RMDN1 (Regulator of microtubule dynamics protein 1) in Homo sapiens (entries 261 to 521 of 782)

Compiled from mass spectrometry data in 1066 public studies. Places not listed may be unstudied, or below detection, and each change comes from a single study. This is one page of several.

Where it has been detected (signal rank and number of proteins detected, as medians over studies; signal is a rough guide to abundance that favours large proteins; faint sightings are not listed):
• colorectal cancer organoids: rank 2100 of 6300 (2 studies, 2000 to 2300)
• PANC-1 and stellate cell co-culture: rank 1300 of 2200 (1 study)
• prostate tumor xenograft: rank 1000 of 1500 (1 study)
• iPSC-derived neural cells: rank 2400 of 8300 (1 study)
• skeletal muscle: rank 1300 of 2400 (12 studies, middle half 1200 to 1600)
• enteroids: rank 2100 of 6300 (1 study)
• SeAx cells: rank 1600 of 3500 (1 study)
• LS174T cells: rank 2100 of 6000 (1 study)
• diffuse intrinsic pontine glioma cells: rank 1600 of 3300 (1 study)
• hematopoietic stem cells: rank 1600 of 3500 (1 study)
• T-ALL cells: rank 2300 of 7500 (1 study)
• lymphoblastoid cells: rank 1600 of 3600 (2 studies, 1500 to 1700)
• gastric cancer cell lines: rank 2300 of 7500 (1 study)
• adrenal gland: rank 2200 of 6300 (3 studies, 1700 to 2400)
• SK-MEL-28 cells: rank 2300 of 7000 (2 studies, 2000 to 2600)
• D283 Med cells: rank 2700 of 9600 (1 study)
• RERF-LC-KJ cells: rank 1600 of 3300 (1 study)
• iPSC-derived endothelial cells: rank 2200 of 6700 (1 study)
• EBC-1 cells: rank 2300 of 7100 (1 study)
• myocardium: rank 1400 of 2800 (1 study)
• IMR-90 cells: rank 2400 of 7500 (1 study)
• U937 cells: rank 2100 of 6100 (4 studies, 1700 to 3400)
• BJ-5ta cells: rank 2200 of 6400 (1 study)
• HGEK-16 gingival keratinocytes (Homo sapiens with Aggregatibacter aphrophilus with Aggregatibacter actinomycetemcomitans): rank 1600 of 3300 (1 study)
• HGEK-16 gingival keratinocytes (Homo sapiens with Aggregatibacter aphrophilus): rank 1600 of 3300 (1 study)
• breast: rank 2100 of 5900 (3 studies, 1200 to 4000)
• DU145 cells: rank 2200 of 6200 (2 studies, 1900 to 2400)
• hepatocytes: rank 1600 of 3500 (7 studies, 1200 to 2200)
• OMM2.3 cells: rank 1600 of 3300 (1 study)
• K562 cells: rank 2200 of 6200 (19 studies, middle half 2000 to 2600)
• urothelial tumor cells: rank 1700 of 3700 (1 study)
• trophectoderm-like cells: rank 2600 of 8600 (1 study)
• placenta barrier model: rank 2300 of 7000 (1 study)
• VL-17A cells: rank 2200 of 6100 (1 study)
• peripheral blood leukemia cells: rank 2100 of 5600 (3 studies, 2000 to 2200)
• low-grade serous ovarian cancer cells: rank 1600 of 3400 (1 study)
• SK-OV-3 cells: rank 1900 of 4800 (3 studies, 1700 to 2500)
• umbilical vein endothelial cells: rank 2100 of 5600 (4 studies, 1400 to 2400)
• intrahepatic cholangiocarcinoma cell lines: rank 1400 of 2700 (1 study)
• rectal cancer: rank 1800 of 4000 (1 study)
• MDA-MB-231 cells: rank 2000 of 4900 (27 studies, middle half 1600 to 2300)
• QBI-293 cells: rank 2300 of 7000 (1 study)
• KURAMOCHI cells: rank 2000 of 5100 (1 study)
• urothelial cells: rank 2400 of 7500 (1 study)
• liver sinusoidal endothelial cells: rank 2300 of 6800 (1 study)
• T cells: rank 1800 of 4100 (4 studies, 1400 to 2200)
• prefrontal cortex: rank 2600 of 8500 (1 study)
• kidney tubulointerstitium: rank 2300 of 6800 (1 study)
• BT-20 cells: rank 2200 of 6000 (2 studies, 1300 to 3100)
• jejunal enteroids: rank 2300 of 6700 (1 study)
• HSC-6 cells: rank 1600 of 3200 (1 study)
• U1 cells (Homo sapiens with Human immunodeficiency virus 1): rank 2300 of 6400 (1 study)
• cultured cancer cells: rank 2600 of 8300 (1 study)
• chronic lymphocytic leukemia cells: rank 1800 of 4000 (2 studies, 1600 to 2000)
• HGEK-16 gingival keratinocytes (Homo sapiens with Aggregatibacter actinomycetemcomitans): rank 1600 of 3300 (1 study)
• hepatocyte spheroids: rank 1600 of 3200 (3 studies, 1300 to 1900)
• ileum: rank 1700 of 3500 (1 study)
• HGEK-16 gingival keratinocytes: rank 1600 of 3100 (1 study)
• hippocampus: rank 1800 of 4100 (1 study)
• urothelial cells (Homo sapiens with BK polyomavirus): rank 2500 of 7500 (1 study)
• U251 cells: rank 2100 of 5400 (3 studies, 1300 to 2400)
• iPSC-derived macrophages: rank 1900 of 4500 (4 studies, 1300 to 2200)
• adrenal medulla: rank 1400 of 2400 (1 study)
• tumor interstitial fluid: rank 1400 of 2200 (1 study)
• A431/CCKBR cells: rank 1700 of 3500 (1 study)
• NB1 cells: rank 2600 of 8300 (2 studies, 2000 to 3200)
• endothelial cells: rank 1900 of 4300 (1 study)
• SK-MEL-2 cells: rank 2300 of 6600 (1 study)
• HepG2 cells: rank 2200 of 6000 (20 studies, middle half 2000 to 2900)
• Jurkat cells: rank 2300 of 6500 (14 studies, middle half 2000 to 2800)
• UPMM2 cells: rank 1600 of 3000 (1 study)
• Huh7 cells (Homo sapiens with SARS coronavirus): rank 2300 of 6500 (1 study)
• RPE1 cells: rank 2100 of 5100 (2 studies, 1700 to 2500)
• HPNE cells: rank 2000 of 4900 (1 study)
• bronchoalveolar lavage fluid: rank 2000 of 4600 (1 study)
• liver: rank 2000 of 4800 (17 studies, middle half 1700 to 2200)
• HCCLM3 cells: rank 2200 of 5800 (1 study)
• MelJuSo cells: rank 2100 of 5000 (2 studies, 1700 to 2400)
• MDA-MB-435 cells: rank 1300 of 2000 (1 study)
• SEM cells: rank 2600 of 8100 (1 study)
• AML blasts: rank 2200 of 5800 (2 studies, 2100 to 2400)
• white matter: rank 2100 of 5200 (2 studies, 1900 to 2300)
• colorectal tumor: rank 2300 of 6100 (3 studies, 1800 to 2500)
• kidney: rank 1900 of 3900 (5 studies, 1100 to 2700)
• HT-29 cells: rank 2700 of 8300 (4 studies, 1900 to 3800)
• pancreatic cancer cell lines: rank 1800 of 3500 (1 study)
• kidney organoids: rank 1900 of 4200 (1 study)
• bone marrow: rank 1800 of 3800 (2 studies, 1200 to 2400)
• meibomian gland carcinoma cells: rank 1800 of 3800 (1 study)
• peripheral blood mononuclear cells: rank 2300 of 6100 (4 studies, 1300 to 3100)
• prostate cancer organoids: rank 2500 of 7100 (1 study)
• cardiac fibroblasts: rank 1900 of 3900 (1 study)
• embryonic stem cells: rank 2500 of 7200 (5 studies, 1700 to 3500)
• SW480 cells: rank 2500 of 6900 (7 studies, 1600 to 3600)
• THP-1 cells: rank 2300 of 5900 (13 studies, middle half 1400 to 2700)
• adipose-derived stem cells: rank 1700 of 3100 (1 study)
• thoracic aorta: rank 2500 of 6800 (1 study)
• OPM-2 cells: rank 2700 of 8100 (1 study)
• hTERT RPE-1 cells: rank 2500 of 7100 (3 studies, 1500 to 2800)
• SaOS-2 cells: rank 2500 of 7000 (1 study)
• colon organoids: rank 2600 of 7500 (1 study)
• Kasumi-1 cells: rank 1900 of 4200 (1 study)
• kidney cortex: rank 2100 of 4600 (2 studies, 1900 to 2200)
• HK-2 cells (Homo sapiens with Severe acute respiratory syndrome coronavirus 2): rank 2000 of 4300 (1 study)
• endothelial colony forming cells: rank 2800 of 8300 (1 study)
• macrophages: rank 1900 of 3900 (1 study)
• prostate cancer cells: rank 2800 of 8400 (2 studies, 2500 to 3100)
• iPSC-derived podocytes: rank 1800 of 3400 (1 study)
• Flp-In 293 cells: rank 2600 of 7700 (1 study)
• Panc-1 cells: rank 2400 of 6200 (6 studies, 1300 to 2800)
• CD4+CCR6+ T cells: rank 2100 of 5000 (1 study)
• limbal epithelial stem cells: rank 1900 of 4100 (1 study)
• Ramos cells: rank 2000 of 4500 (5 studies, 1400 to 3200)
• MM.1S cells: rank 2500 of 6800 (5 studies, 1400 to 2600)
• ARPE-19 cells: rank 2500 of 6600 (2 studies, 2400 to 2500)
• pancreas: rank 2400 of 6300 (2 studies, 1900 to 2900)
• cerebral organoids: rank 2300 of 5700 (8 studies, middle half 1900 to 3100)
• liver endothelial cells: rank 2800 of 8400 (1 study)
• mesenchymal stem cells: rank 2100 of 4800 (4 studies, 1300 to 3000)
• UPMM3 cells: rank 1800 of 3200 (1 study)
• thyroid gland: rank 2000 of 4100 (2 studies, 1600 to 2300)
• iPSC-derived cardiac cells: rank 2600 of 6800 (1 study)
• Ewing sarcoma cells: rank 2700 of 7300 (1 study)
• THP-1 cells (Homo sapiens with Semliki Forest virus): rank 2200 of 4900 (1 study)
• skeletal muscle myotubes: rank 1800 of 3600 (1 study)
• CD34+ bone marrow cells: rank 2000 of 4100 (1 study)
• MO3.13 cells: rank 1700 of 3200 (1 study)
• SKOV3-IP1 cells: rank 2500 of 6300 (1 study)
• colon cancer cells: rank 2400 of 6100 (1 study)
• SK-N-BE(2) cells (Homo sapiens with Human alphaherpesvirus 3): rank 2300 of 5600 (1 study)
• triple-negative breast cancer cells: rank 1500 of 2300 (1 study)
• cerebral cortex: rank 2300 of 5600 (1 study)
• CD8+ CAR-T cells: rank 2500 of 6400 (1 study)
• HEL92.1.7 cells: rank 2400 of 5800 (1 study)
• telencephalic organoids: rank 2400 of 5900 (1 study)
• KG-1 cells: rank 2400 of 6000 (1 study)
• Huh7 cells (Homo sapiens with MERS coronavirus): rank 2600 of 6900 (1 study)
• endometrium: rank 2000 of 4000 (1 study)
• aortic endothelial cells: rank 2500 of 6100 (2 studies, 1700 to 3200)
• blood outgrowth endothelial cells: rank 2900 of 8300 (1 study)
• HEK293 cells: rank 2700 of 7000 (33 studies, middle half 2100 to 3400)
• giant cell tumor of bone cells: rank 2700 of 7000 (1 study)
• CD8+ T cells: rank 1700 of 2900 (1 study)
• circulating osteoprogenitor cells: rank 1700 of 2900 (1 study)
• induced pluripotent stem cells: rank 2800 of 7700 (14 studies, middle half 2500 to 3200)
• amniotic fluid cells: rank 1700 of 2700 (1 study)
• OMM2.5 cells: rank 1800 of 3400 (1 study)
• 143B cells: rank 2100 of 4500 (1 study)
• MEG-01 cells: rank 2700 of 7300 (2 studies, 2700 to 2800)
• blood neutrophils: rank 2000 of 3900 (8 studies, middle half 1400 to 2200)
• peripheral blood leukocytes: rank 2000 of 4100 (1 study)
• OCI-AML5 cells: rank 2500 of 5900 (1 study)
• MFM223 and MDA-MB-231 cells: rank 2700 of 6900 (1 study)
• iPSC-derived astrocytes (Homo sapiens with JC polyomavirus): rank 2800 of 7600 (1 study)
• epidermis of skin equivalent: rank 1900 of 3700 (1 study)
• colon submucosa/wall: rank 1800 of 3000 (1 study)
• MOLT-4 cells: rank 2500 of 6100 (1 study)
• A549 cells (Homo sapiens with Severe acute respiratory syndrome coronavirus 2): rank 2500 of 6000 (2 studies, 2000 to 3000)
• osteosarcoma cells: rank 2700 of 7100 (1 study)
• mitral valve: rank 1800 of 3000 (1 study)
• GP2d cells: rank 2600 of 6200 (1 study)
• HFFF2 cells (Homo sapiens with Human betaherpesvirus 5): rank 2700 of 6800 (1 study)
• paraganglioma: rank 1900 of 3500 (1 study)
• KYSE-270 cells: rank 3000 of 8300 (1 study)
• ECRF24 cells: rank 1900 of 3300 (1 study)
• SK-HEP-1 cells: rank 2000 of 3600 (1 study)
• DLD-1 cells: rank 2100 of 4200 (8 studies, middle half 1700 to 2200)
• Caco-2 cells (Homo sapiens with Severe acute respiratory syndrome coronavirus 2): rank 2400 of 5100 (4 studies, 2000 to 3200)
• BT12 cells: rank 1600 of 2400 (1 study)
• HepAD38 cells: rank 2200 of 4400 (1 study)
• glioblastoma tumor: rank 1900 of 3100 (1 study)
• OCI-AML2 cells: rank 2600 of 6100 (1 study)
• pancreatic cancer cells: rank 2600 of 6300 (3 studies, 1700 to 3300)
• hTERT-BJ-5ta fibroblasts: rank 1600 of 2300 (1 study)
• cardiac endothelial cells: rank 3100 of 8400 (1 study)
• AC16 cells: rank 2700 of 6500 (2 studies, 2100 to 3300)
• KGN cells: rank 2300 of 4600 (2 studies, 2200 to 2300)
• coronary artery endothelial cells: rank 2300 of 4800 (2 studies)
• WM-266-4 cells: rank 1700 of 2500 (1 study)
• Ishikawa cells: rank 2500 of 5400 (2 studies, 2100 to 2800)
• embryoid bodies: rank 2300 of 4700 (1 study)
• induced regulatory T cells: rank 2000 of 3500 (1 study)
• OV81.2 cells: rank 2900 of 7200 (1 study)
• HEK293T cells: rank 2600 of 5800 (33 studies, middle half 1900 to 3100)
• pluripotent stem cells: rank 2500 of 5600 (1 study)
• LS180 cells: rank 3500 of 11000 (1 study)
• keratinocytes: rank 2200 of 4100 (6 studies, 1300 to 2700)
• SNU-387 cells: rank 2700 of 6300 (2 studies, 2600 to 2800)
• myospheres: rank 1700 of 2500 (1 study)
• organotypic epidermis: rank 2800 of 6700 (1 study)
• SW620 cells: rank 2800 of 6800 (3 studies, 2700 to 3400)
• stem cell-derived cerebral organoids: rank 2600 of 5600 (1 study)
• HUVEC: rank 2800 of 6500 (5 studies, 1600 to 3400)
• sputum: rank 1700 of 2600 (1 study)
• MIA PaCa-2 cells: rank 2700 of 6100 (7 studies, 2500 to 3900)
• kidney tubular epithelial cells: rank 3300 of 9200 (1 study)
• ovarian tumor: rank 2900 of 7300 (3 studies, 2600 to 3300)
• SCC-25 cells: rank 2000 of 3300 (1 study)
• WaGa cells (Homo sapiens with Merkel cell polyomavirus): rank 2200 of 4200 (1 study)
• esophagus: rank 2600 of 5800 (3 studies, 2300 to 3200)
• CD34+ hematopoietic stem/progenitor cells: rank 2900 of 7000 (1 study)
• skin-derived mast cells: rank 2200 of 4100 (1 study)
• ES-2 cells: rank 2400 of 4800 (1 study)
• ChiPS4 cells: rank 2200 of 3900 (1 study)
• pleura: rank 2600 of 5500 (1 study)
• RS4;11 cells: rank 2700 of 5800 (1 study)
• naive T cells: rank 2600 of 5400 (1 study)
• fibroblasts (Homo sapiens with Human betaherpesvirus 5): rank 2900 of 6900 (1 study)
• LX-2 cells: rank 3000 of 7300 (2 studies, 2200 to 3800)
• iPS cells: rank 2200 of 3800 (4 studies, 2100 to 2200)
• OCI-AML3 cells: rank 2300 of 4300 (3 studies, 1900 to 2700)
• PNT1A cells: rank 2600 of 5300 (1 study)
• skin: rank 2300 of 4200 (6 studies, 1600 to 2700)
• HMEC-1 cells: rank 2000 of 3300 (1 study)
• mature monocyte-derived dendritic cells (Homo sapiens with human herpesvirus 2): rank 2200 of 3800 (1 study)
• cerebellum: rank 1900 of 2900 (1 study)
• lung adenocarcinoma cells: rank 3000 of 7100 (2 studies, 2200 to 3700)
• A549 cells (Homo sapiens with Simian adenovirus Y25 with Severe acute respiratory syndrome coronavirus 2): rank 2800 of 6400 (1 study)
• RPMI-8226 cells: rank 2800 of 6200 (2 studies, 2400 to 3100)
• SF188 cells: rank 1900 of 2800 (1 study)
• JJN-3 cells: rank 3300 of 8400 (1 study)
• Mono-Mac-6 cells: rank 2800 of 6000 (1 study)
• iPSC-derived cardiomyocyte differentiation culture: rank 2300 of 4400 (1 study)
• A549-ACE2 cells: rank 2700 of 5700 (2 studies, 2500 to 2900)
• lung endothelial cells: rank 3300 of 8500 (1 study)
• A549 cells (Homo sapiens with Human adenovirus C serotype 5): rank 2700 of 5600 (1 study)
• bone marrow mesenchymal progenitor cells: rank 2100 of 3500 (1 study)
• SD-1 cells: rank 2700 of 5700 (1 study)
• KG-1a cells: rank 2800 of 6000 (1 study)
• iPSC-derived midbrain progenitor cells: rank 2900 of 6700 (1 study)
• neutrophils: rank 1900 of 2900 (5 studies, 700 to 2000)
• memory T cells: rank 2700 of 5500 (1 study)
• monocyte-derived mature dendritic cells (Homo sapiens with Human alphaherpesvirus 2): rank 2200 of 3900 (1 study)
• pancreatic neuroendocrine neoplasm: rank 3000 of 7000 (1 study)
• SK-N-BE(2) cells: rank 2900 of 6600 (2 studies, 2100 to 3700)
• pancreatic tumor epithelium: rank 2000 of 3200 (1 study)
• A549 cells (Homo sapiens with Influenza A virus): rank 3000 of 7100 (4 studies, 1900 to 3300)
• head and neck squamous cell carcinoma tumor: rank 3500 of 9200 (1 study)
• kidney endothelial cells: rank 3300 of 8500 (1 study)
• PSN1 cells: rank 3400 of 8900 (1 study)
• monocyte-derived mature dendritic cells (Homo sapiens with Human alphaherpesvirus 1): rank 2300 of 3900 (1 study)
• TEX cells: rank 3000 of 6800 (1 study)
• A549-ACE2 cells (Homo sapiens with Severe acute respiratory syndrome coronavirus 2): rank 2800 of 5700 (2 studies, 2600 to 3000)
• monocyte-derived mature dendritic cells: rank 2300 of 3900 (1 study)
• iPSC-derived myoblasts: rank 2800 of 5700 (1 study)
• HEK293 Flp-In cells: rank 3400 of 8400 (1 study)
• A2780 cells: rank 3100 of 7300 (3 studies, 2900 to 3500)
• neural progenitor cells: rank 3100 of 7300 (3 studies, 2200 to 3400)
• kidney tubules: rank 2600 of 5000 (1 study)
• mature monocyte-derived dendritic cells: rank 2300 of 3800 (1 study)
• SIG-M5 cells: rank 2800 of 5800 (1 study)
• Huh7 cells (Homo sapiens with Severe acute respiratory syndrome coronavirus 2): rank 2800 of 5900 (2 studies, 2100 to 3600)
• low-density neutrophils: rank 2100 of 3200 (1 study)
• Calu-3 cells: rank 3200 of 7400 (2 studies, 3100 to 3300)
• mature monocyte-derived dendritic cells (Homo sapiens with human herpesvirus 1): rank 2300 of 3800 (1 study)
• monocytes: rank 2000 of 2800 (1 study)
• carotid atherosclerotic plaque: rank 2500 of 4400 (1 study)
• tonsil: rank 2600 of 5000 (1 study)
• ML-2 cells: rank 2900 of 5800 (1 study)
• Caki-2 cells: rank 2200 of 3300 (1 study)
• NCI-H838 cells: rank 2100 of 3100 (1 study)